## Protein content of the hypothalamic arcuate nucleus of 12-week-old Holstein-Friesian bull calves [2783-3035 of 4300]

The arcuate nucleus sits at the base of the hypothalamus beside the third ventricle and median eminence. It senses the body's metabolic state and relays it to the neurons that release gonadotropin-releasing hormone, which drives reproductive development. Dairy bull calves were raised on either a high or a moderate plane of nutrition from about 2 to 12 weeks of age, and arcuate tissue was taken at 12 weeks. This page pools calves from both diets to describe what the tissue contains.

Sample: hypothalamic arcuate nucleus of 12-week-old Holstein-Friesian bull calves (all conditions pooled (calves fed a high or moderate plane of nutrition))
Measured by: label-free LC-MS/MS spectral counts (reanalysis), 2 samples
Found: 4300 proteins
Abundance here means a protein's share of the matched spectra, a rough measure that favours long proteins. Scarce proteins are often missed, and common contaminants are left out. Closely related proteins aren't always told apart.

Gene name,Protein id,Description,Amount (ppm)
NAA50,Q0IIJ0,N-alpha-acetyltransferase 50,83
GCAT,Q0P5L8,"2-amino-3-ketobutyrate coenzyme A ligase, mitochondrial",83
SNRPB,Q58DW4,Small nuclear ribonucleoprotein-associated protein B',83
PNN,P79122,Pinin,83
TTC9,G3MZ59,Tetratricopeptide repeat protein 9A,83
ACTR3B,F1N6J8,Actin related protein 3B,83
MARK1,G5E5D4,Serine/threonine-protein kinase MARK1,83
ANKMY2,Q0VCS9,Ankyrin repeat and MYND domain-containing protein 2,83
ACYP2,P07033,Acylphosphatase-2,83
FAM136A,Q2HJI3,Protein FAM136A,83
CENPV,G3N1U1,Centromere protein V,83
SCAMP5,Q17QF8,Secretory carrier-associated membrane protein 5,83
ADCYAP1R1,Q29627,Pituitary adenylate cyclase-activating polypeptide type I receptor,83
SEC61A1,Q5EA68,Protein transport protein Sec61 subunit alpha isoform 1,83
ATP5MG,Q28852,"ATP synthase F(0) complex subunit g, mitochondrial",83
NPY,Q6RUW3,Pro-neuropeptide Y,83
USP19,F1MUD4,Ubiquitin carboxyl-terminal hydrolase 19,83
CLNS1A,Q1LZ90,Methylosome subunit pICln,83
MTSS2,F1MGT3,MTSS I-BAR domain containing 2,83
ZBTB20,F1MDT4,Zinc finger and BTB domain-containing protein 20,83
PPT1,P45478,Palmitoyl-protein thioesterase 1,83
SLC2A13,E1BML6,Proton myo-inositol cotransporter,83
ELAVL4,A0AAA9S2H0,ELAV-like protein,83
ELP2,E1BEP7,Elongator complex protein 2,83
CRPPA,E1BCH6,D-ribitol-5-phosphate cytidylyltransferase,83
WIPF2,E1B777,WAS/WASL interacting protein family member 2,83
LOC282255,G5E5L8,Uncharacterized protein,83
PEX5,Q1RMV0,Peroxisomal targeting signal 1 receptor,83
RPL35A,Q56JY1,Large ribosomal subunit protein eL33,83
NDUFC1,Q02376,"NADH dehydrogenase [ubiquinone] 1 subunit C1, mitochondrial",83
CMC1,Q3SZM6,COX assembly mitochondrial protein homolog,83
RPL31,Q56JX3,Large ribosomal subunit protein eL31,83
DHRS11,Q3ZBV9,Dehydrogenase/reductase SDR family member 11,83
DNAJB11,Q3ZBA6,DnaJ homolog subfamily B member 11,83
PRXL2B,Q58CY6,Prostamide/prostaglandin F synthase,83
RPS23,Q3T199,Small ribosomal subunit protein uS12,83
EDF1,Q3T0V7,Endothelial differentiation-related factor 1,83
DRG2,Q58D56,Developmentally-regulated GTP-binding protein 2,83
EIF3K,Q3T0V3,Eukaryotic translation initiation factor 3 subunit K,83
SPARCL1,Q3SYW7,SPARC-like protein 1,83
CCDC25,Q3SZX8,Coiled-coil domain-containing protein 25,83
PSMB6,Q3MHN0,Proteasome subunit beta type-6,83
SLC16A1,Q3MHW6,Monocarboxylate transporter 1,83
ITFG1,Q2TBX9,Integrin alpha FG-GAP repeat containing 1,83
CCDC124,Q2TBV6,Coiled-coil domain-containing protein 124,83
COMMD4,Q5E9V6,COMM domain-containing protein 4,83
POMGNT2,Q5NDF2,"Protein O-linked-mannose beta-1,4-N-acetylglucosaminyltransferase 2",83
PRPF4,Q3MHE2,U4/U6 small nuclear ribonucleoprotein Prp4,83
WASHC1,A7Z063,WASH complex subunit 1,83
SMAP2,Q5EA00,Stromal membrane-associated protein 2,83
SAT2,Q7PCJ8,Thialysine N-epsilon-acetyltransferase,83
VTI1B,Q2KIU0,Vesicle transport through interaction with t-SNAREs homolog 1B,83
GAMT,Q2TBQ3,Guanidinoacetate N-methyltransferase,83
GSTM2,A5PKM0,glutathione transferase,83
PLRG1,Q2KID6,Pleiotropic regulator 1,83
RAP1B,P61223,Ras-related protein Rap-1b,83
KRAS,A0A3Q1LMP2,"KRAS proto-onco, GTPase",83
MACROD1,Q2KHU5,ADP-ribose glycohydrolase MACROD1,83
TBC1D9B,A7MBG5,TBC1 domain family member 9B,83
CARHSP1,A0AAA9TBX6,Calcium regulated heat stable protein 1,83
SEH1L,A7YY75,Nucleoporin SEH1,83
STRIP1,Q0P5J8,Striatin-interacting protein 1,83
GNB5,A0A3S5ZPL0,Guanine nucleotide-binding protein subunit beta-5,83
RELA,A0AAA9SLR3,"RELA proto-onco, NF-kB subunit",83
AARS2,A0AAA9SW81,Alanine--tRNA ligase,83
SHOC2,A6QLV3,Leucine-rich repeat protein SHOC-2,83
JAM2,A4IFI9,Junctional adhesion molecule B,83
NTPCR,Q1LZ78,Cancer-related nucleoside-triphosphatase homolog,83
ARFGEF1,O46382,Brefeldin A-inhibited guanine nucleotide-exchange protein 1,83
NLGN3,G3MXP5,Neuroligin 3,83
NUP88,F6R672,Nucleoporin 88,83
ARHGAP17,F1N458,Rho GTPase-activating protein 17,83
ITGAM,Q24LN2,Integrin alpha M,83
TSFM,P43896,"Elongation factor Ts, mitochondrial",83
PTGR3,Q24K16,Prostaglandin reductase-3,83
UGDH,P12378,UDP-glucose 6-dehydrogenase,83
PPP6R1,G3N214,Protein phosphatase 6 regulatory subunit 1,83
RO60,F1MIZ7,RNA-binding protein RO60,83
KIF3B,F1N020,Kinesin-like protein,83
ENPP1,F1MNS5,Ectonucleotide pyrophosphatase/phosphodiesterase family member 1,83
WBP11,E1BNM6,WW domain binding protein 11,83
HTT,E1B8E7,Huntingtin,83
TMED8,E1BNI6,Transmembrane p24 trafficking protein family member 8,83
ATG2B,A0AAA9SST7,Autophagy related 2B,83
USP24,E1BND0,Ubiquitin carboxyl-terminal hydrolase 24,83
NUMB,E1B8G1,Protein numb homolog,83
DLGAP4,A0A3Q1NE17,DLG associated protein 4,83
DNAJC8,A0AAA9SZA4,DnaJ homolog subfamily C member 8,83
SEMA4D,A0A3Q1LQU8,Semaphorin-4D,83
RAPH1,A0A3Q1M2Z8,Ras association (RalGDS/AF-6) and pleckstrin homology domains 1,83
SYNGR1,A0ABI0NXQ6,Synaptogyrin,83
S100A11,A0ABI0NLF3,Protein S100,83
ZC2HC1A,A4FUE7,Zinc finger C2HC domain-containing protein 1A,83
RDH11,A0AAA9T8I6,NADP-retinol dehydrogenase,83
AVL9,A0AAA9T1V8,AVL9 cell migration associated,83
TBC1D10B,A0AAA9SQL2,TBC1 domain family member 10B,83
UQCC1,A0AAA9RTE2,Ubiquinol-cytochrome c reductase complex assembly factor 1,83
DGUOK,A0AAA9SB42,Deoxyguanosine kinase,83
NCOR2,A0A3Q1MY21,Nuclear receptor corepressor 2,83
CASTOR2,A0A3Q1NN05,Cytosolic arginine sensor for mTORC1 subunit 2,83
VPS8,A0A3Q1MA47,Vacuolar protein sorting-associated protein 8 homolog,83
CSTF2,Q8HXM1,Cleavage stimulation factor subunit 2,83
S100A14,Q3MHP3,Protein S100-A14,83
PRKAA2,F1MQV7,5'-AMP-activated protein kinase catalytic subunit alpha-2,83
SERPINA3-8,A6QPQ2,Serpin A3-8,83
MAPK9,A0A3Q1LJU7,Stress-activated protein kinase JNK,83
PRKAG1,P58108,5'-AMP-activated protein kinase subunit gamma-1,83
PRKCD,A0A3Q1MRR6,Protein kinase C delta type,83
OCIAD2,Q3SYY7,OCIA domain-containing protein 2,82
PRPH,A6QQJ3,Peripherin,82
CACNA2D3,A0A3Q1MA75,Calcium voltage-gated channel auxiliary subunit alpha2delta 3,82
UAP1L1,A0AAA9SCQ9,UDP-N-acetylglucosamine pyrophosphorylase 1 like 1,82
HSCB,A6QLM8,Iron-sulfur cluster co-chaperone protein HscB,82
CDH4,F1MW29,Cadherin-4,82
RUFY2,A0ABI0NMX8,RUN and FYVE domain containing 2,82
MTMR1,A0AAA9SLC8,"phosphatidylinositol-3,5-bisphosphate 3-phosphatase",82
RAE1,Q5E9A4,mRNA export factor,82
DDX19A,Q3ZBV2,ATP-dependent RNA helicase DDX19A,82
TRAPPC6B,Q32L78,Trafficking protein particle complex subunit 6B,82
NUBP1,Q24K00,Cytosolic Fe-S cluster assembly factor NUBP1,82
GBF1,A0ABI0NXB0,Golgi brefeldin A resistant guanine nucleotide exchange factor 1,82
HK2,A0A3Q1LZ02,Hexokinase-2,82
TEX2,F1MJA6,Testis expressed 2,82
UBE2K,P61085,Ubiquitin-conjugating enzyme E2 K,82
OMG,F6Q889,Oligodendrocyte-myelin glycoprotein,82
EMC7,A5PJA8,Endoplasmic reticulum membrane protein complex subunit 7,82
PAIP1,A5PKG2,Polyadenylate-binding protein-interacting protein 1,82
FAM3C,A5PKI3,Protein FAM3C,82
GRK2,P21146,Beta-adrenergic receptor kinase 1,82
PMPCB,Q3SZ71,Mitochondrial-processing peptidase subunit beta,82
PDCD10,Q0VCQ6,Programmed cell death protein 10,82
EHBP1,A0A3Q1N0R5,EH domain binding protein 1,82
GNAQ,A0AAA9SWA2,Guanine nucleotide-binding protein subunit alpha,82
STAG2,G3X6R3,Cohesin subunit SA,82
PDK1,A0A3Q1LYU1,Protein-serine/threonine kinase,82
TGFBR3,A0A3Q1M0W4,Transforming growth factor beta receptor type 3,82
FNBP1L,A0A3Q1MAC0,Formin-binding protein 1-like,82
CYP7B1,E1BAX6,25/26-hydroxycholesterol 7alpha-hydroxylase,82
GSTZ1,A0AAA9TXU3,Maleylacetoacetate isomerase,82
PREX1,F1N1Q7,"Phosphatidylinositol 3,4,5-trisphosphate-dependent Rac exchanger 1 protein",82
ACSBG1,Q2KHW5,Long-chain-fatty-acid--CoA ligase ACSBG1,82
QSOX1,F1MM32,Sulfhydryl oxidase,72
LSM2,A6QQV3,U6 snRNA-associated Sm-like protein LSm2,72
TTC4,Q5EA11,Tetratricopeptide repeat protein 4,72
PCYOX1L,Q0P5H1,Prenylcysteine oxidase 1-like,72
STAU1,A0AAA9S8L6,Double-stranded RNA-binding protein Staufen homolog 1,71
ARL15,Q5EA19,ADP-ribosylation factor-like protein 15,71
NCSTN,F1MT12,Nicastrin,71
MAPK14,A0ABZ3NNI7,Mitogen-activated protein kinase 14,71
EML3,F6RJ80,Echinoderm microtubule-associated protein-like 3,71
RPS6KA1,A0AAA9SJ92,Ribosomal protein S6 kinase,71
DHODH,Q5E9W3,"Dihydroorotate dehydrogenase (quinone), mitochondrial",71
Q29437,Q29437,"Primary amine oxidase, liver isozyme",71
GIT2,E1BI41,GIT ArfGAP 2,71
PPP3CC,A0ABZ3NNI6,Serine/threonine-protein phosphatase,71
FAIM,Q0IIF6,Fas apoptotic inhibitory molecule 1,71
VAMP8,Q3T0Y8,Vesicle-associated membrane protein 8,71
STXBP6,Q2YDL1,Syntaxin-binding protein 6,71
GPX8,Q2NL01,Probable glutathione peroxidase 8,71
PRPF3,Q2KIA6,U4/U6 small nuclear ribonucleoprotein Prp3,71
VPS13A,F1MM35,Vacuolar protein sorting 13 homolog A,71
GUK1,P46195,Guanylate kinase,71
AMBP,P00978,Protein AMBP,71
FCGRT,F6R592,IgG receptor FcRn large subunit p51,71
BRI3BP,F6QPX6,BRI3 binding protein,71
TRAPPC8,A0A3Q1N5L8,Trafficking protein particle complex subunit 8,71
MTURN,A7MBJ1,Maturin,71
MFSD6,A0A3Q1LNG3,Major facilitator superfamily domain containing 6,71
SORL1,A0AAA9TD06,Sortilin-related receptor,71
SEC14L2,P58875,SEC14-like protein 2,71
SNX17,Q5EA77,Sorting nexin-17,71
GOLGA7,Q5EA55,Golgin subfamily A member 7,71
ETHE1,Q3T094,"Persulfide dioxygenase ETHE1, mitochondrial",71
CBX8,Q0P596,Chromobox 8,71
WDR13,Q08D81,WD repeat-containing protein 13,71
NDUFA6,Q02366,NADH dehydrogenase [ubiquinone] 1 alpha subcomplex subunit 6,71
ILVBL,A6QQT9,2-hydroxyacyl-CoA lyase 2,71
MTMR6,A0AAA9S5S3,Myotubularin related protein 6,71
RAVER1,A0A3Q1MGH1,Ribonucleoprotein PTB-binding 1,71
PDS5A,A0A3Q1MP68,PDS5 cohesin associated factor A,71
D18.2,Q95394,MHC class I molecule,71
A0AAA9TJD5,A0AAA9TJD5,non-specific serine/threonine protein kinase,71
RPL22,A0AAA9SFF8,Large ribosomal subunit protein eL22,71
XPC,E1BDJ1,p125,71
HNRNPA0,F6RSR1,Heterogeneous nuclear ribonucleoprotein A0,71
LAMP2,F6RXB9,Lysosome-associated membrane glycoprotein 2,71
CELSR2,G3MXZ5,Cadherin EGF LAG seven-pass G-type receptor 2,71
ARHGEF37,F1MJ96,Rho guanine nucleotide exchange factor 37,71
ITGA8,E1BNM2,Integrin alpha-8,71
TGOLN2,A6QQ20,TGOLN2 protein,71
ERAP1,A0AAA9S835,Aminopeptidase,71
EGFR,A0A3Q1MHB0,Receptor protein-tyrosine kinase,71
XRCC5,A0AAA9T9H6,X-ray repair cross-complementing protein 5,71
ARSB,A6QLZ3,ARSB protein,71
SF1,A0AAA9S424,Splicing factor 1,71
HSD17B8,A0AAF6DLJ3,(3R)-3-hydroxyacyl-CoA dehydrogenase,71
POFUT1,A0A3Q1MQ73,GDP-fucose protein O-fucosyltransferase 1,71
PARD3,A0A3Q1M590,Partitioning defective 3 homolog,71
CFI,A0A3Q1MIF4,Complement factor I,71
LUC7L3,Q3SX41,Luc7-like protein 3,71
MIOS,E1B899,GATOR2 complex protein MIOS,71
NUDT3,A2VE79,Diphosphoinositol polyphosphate phosphohydrolase 1,71
KIDINS220,A0A3Q1M127,Kinase D-interacting substrate of 220 kDa,71
AQP1,P47865,Aquaporin-1,71
ACY1,F1MR63,N-acyl-aliphatic-L-amino acid amidohydrolase,71
WASHC4,A0A3Q1MJ20,WASH complex subunit 4,71
FNTB,P49355,Protein farnesyltransferase subunit beta,71
ARMCX3,E1BE36,Armadillo repeat-containing X-linked protein 3,71
PSMB7,Q2TBP0,Proteasome subunit beta type-7,71
NDUFB4,P48305,NADH dehydrogenase [ubiquinone] 1 beta subcomplex subunit 4,71
P50448,P50448,Factor XIIa inhibitor,71
COQ9,Q2NL34,"Ubiquinone biosynthesis protein COQ9, mitochondrial",71
AACS,A0A3Q1MCE5,Acetoacetyl-CoA synthetase,71
PPM1G,P79126,Protein phosphatase 1G,71
ARID1A,A0A3Q1M2B9,AT-rich interaction domain 1A,71
TAB1,A0A3Q1LT51,TGF-beta-activated kinase 1 and MAP3K7-binding protein 1,71
Q2KIU3,Q2KIU3,Protein HP-25 homolog 2,71
RNF126,Q0II22,E3 ubiquitin-protein ligase RNF126,71
ATG3,Q0VCL3,Ubiquitin-like-conjugating enzyme ATG3,71
ZBTB8OS,Q2YDE7,Protein archease,71
CATHL1,P22226,Cathelicidin-1,71
CCDC43,A0AAF6DMA0,Coiled-coil domain-containing protein 43,71
STOM,A0AAA9RSI1,Stomatin,71
NPC1,A0A3Q1NDF8,NPC intracellular cholesterol transporter 1,71
SNW1,Q1JQE0,SNW domain-containing protein 1,71
MCM6,Q2KIZ8,DNA replication licensing factor MCM6,71
TRMT112,Q2KIA2,Multifunctional methyltransferase subunit TRM112-like protein,71
CRELD2,Q2KIT5,Protein disulfide isomerase CRELD2,71
CHMP4A,A2VDY3,Charged multivesicular body protein 4a,71
ARIH1,A2VEA3,E3 ubiquitin-protein ligase ARIH1,71
NDUFB5,Q02380,"NADH dehydrogenase [ubiquinone] 1 beta subcomplex subunit 5, mitochondrial",71
PPEF1,F1MBQ1,Serine/threonine-protein phosphatase with EF-hands,71
UQCRH,P00126,"Cytochrome b-c1 complex subunit 6, mitochondrial",71
ZNRD2,A0A3Q1MUH5,Family with sequence similarity 89 member B,71
UBE2Q1,A0ABI0NWC8,Ubiquitin conjugating enzyme E2 Q1,71
IDS,A0AAA9SE69,Iduronate 2-sulfatase,71
GAB1,A6QLU3,GRB2-associated-binding protein 1,71
TUBB6,Q2HJ81,Tubulin beta-6 chain,71
RPS6KA3,A0A3Q1LHD8,Ribosomal protein S6 kinase,71
UBE2V1,Q3SZ52,Ubiquitin-conjugating enzyme E2 variant 1,71
NOVA2,F1MS84,NOVA alternative splicing regulator 2,71
RAB4A,Q2TBH7,Ras-related protein Rab-4A,71
U2SURP,A0AAA9SW45,U2 snRNP-associated SURP motif-containing protein,71
KPNA4,A0AAA9SI49,Importin subunit alpha,71
XRCC4,A0AAA9T4X6,DNA repair protein XRCC4,71
ZDHHC5,E1BLT8,Palmitoyltransferase ZDHHC5,71
OSBPL2,E1BL67,Oxysterol-binding protein,71
FAM151A,A0A3Q1LZY6,Protein FAM151A,71
ARB2A,A0A3Q1NM09,ARB2 cotranscriptional regulator A,71
CTNNBL1,O62703,Beta-catenin-like protein 1,71
EIPR1,A0AAA9S5S6,EARP and GARP complex-interacting protein 1,71
ANLN,A0AAA9T689,Anillin,71
NUP62,A0AAA9T2V9,Nuclear pore glycoprotein p62,71